== SIAH2 (E3 ubiquitin-protein ligase SIAH2), Homo sapiens ==

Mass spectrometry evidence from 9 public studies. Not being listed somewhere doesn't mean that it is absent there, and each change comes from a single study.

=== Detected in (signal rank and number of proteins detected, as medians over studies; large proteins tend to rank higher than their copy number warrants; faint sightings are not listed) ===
HT-1080 cells	no. 6100 of 8900 (1 study)

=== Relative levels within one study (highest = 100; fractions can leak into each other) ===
LCC2 cells 100, HCC1937 cells 68, HCC1187 cells 67, MCF7 cells 63, down to SK-BR-3 cells 44

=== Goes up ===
early-stage non-small cell lung cancer tumours | squamous cell carcinoma vs adenocarcinoma | 1.4-fold (n=32)

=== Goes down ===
human induced pluripotent stem cells 201B7 vs human dermal fibroblasts HDF1388 in culture | iPSC 201B7 vs parental dermal fibroblasts | 10-fold (n=3)
human MCF-7 breast cancer cells FACS-sorted from 3D spheroids | co-culture with neural progenitor cells vs spheroids alone | 1.9-fold (n=4)
human MCF7 breast cancer cells | long-term estrogen-deprived (LTED) vs parental, both serum-starved and unstimulated | 3.1-fold (n=3)
human MCF7 breast cancer cells | long-term estrogen-deprived (LTED) cells in their own estrogen-free medium vs parental cells in normal medium | 1.6-fold (n=3)
human MCF7 breast cancer cells | tamoxifen-resistant (TAMR) cells with 4-hydroxytamoxifen vs parental cells in normal medium | 4.8-fold (n=3)

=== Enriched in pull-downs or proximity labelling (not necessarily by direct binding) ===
co-immunoprecipitations from human A549-ACE2 cells | anti-SND1 pull-down vs IgG, uninfected cells | 12-fold (n=2)
anti-FLAG pull-downs from human HEK293T cells | FLAG-USP19 pull-down vs FLAG-MXRA8 pull-down | quantified only in USP19 bait (n=4)

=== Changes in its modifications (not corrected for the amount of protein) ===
S2 phosphorylation (O43255): human BL-2 Burkitt lymphoma cells | 30 min anti-IgM stimulation vs unstimulated, both with DMSO solvent | 1.5-fold lower (n=2)